## hyi – Hydroxypyruvate isomerase, Escherichia coli

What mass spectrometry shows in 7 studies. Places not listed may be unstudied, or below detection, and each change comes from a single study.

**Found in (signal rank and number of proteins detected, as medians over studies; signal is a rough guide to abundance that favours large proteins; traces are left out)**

cultured cells: rank 1700 of 2700 (4 studies, 1100 to 1800)

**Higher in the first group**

lon E240K suppressor vs rnpA49 parent, both at 30 C [Escherichia coli K-12 MG1655 cultures]: 2.6× (n=2)
lon E240K suppressor vs rnpA49 parent, both at 40 C [Escherichia coli K-12 MG1655 cultures]: 2.1× (n=2)
5x rnpA49 amplification vs rnpA49 parent, both at 30 C [Escherichia coli K-12 MG1655 cultures]: 3.2× (n=2)
5x rnpA49 amplification vs rnpA49 parent, both at 40 C [Escherichia coli K-12 MG1655 cultures]: 2.8× (n=2)
Resc4 expression vs natural metC expression [soluble fraction of E. coli delta metC cells grown in minimal medium to stationary phase]: quantified only in Resc4 soluble (n=3)

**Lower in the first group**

fur deletion vs wild type, anaerobic growth [Escherichia coli K-12 MG1655 cells grown in MOPS glucose minimal medium]: 4.2× (n=3)
aerobic vs anaerobic growth, wild type [Escherichia coli K-12 MG1655 cells grown in MOPS glucose minimal medium]: 5.6× (n=3)
tsp deletion vs wild type [Escherichia coli K-12 MG1655 cells in late stationary phase LB culture]: 2× (n=3)